LOC_Os11g24560 (Protein transport protein SEC23), Oryza sativa

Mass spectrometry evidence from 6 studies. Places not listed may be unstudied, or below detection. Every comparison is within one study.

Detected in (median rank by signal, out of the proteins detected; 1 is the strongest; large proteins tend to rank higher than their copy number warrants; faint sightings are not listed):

- leaf (Oryza sativa with Magnaporthe oryzae): no. 340 of 2300 (1 study)
- seed: no. 790 of 6000 (1 study)
- leaf: no. 990 of 7500 (5 studies, 430 to 2500)
- cultured cells: no. 1000 of 1900 (1 study)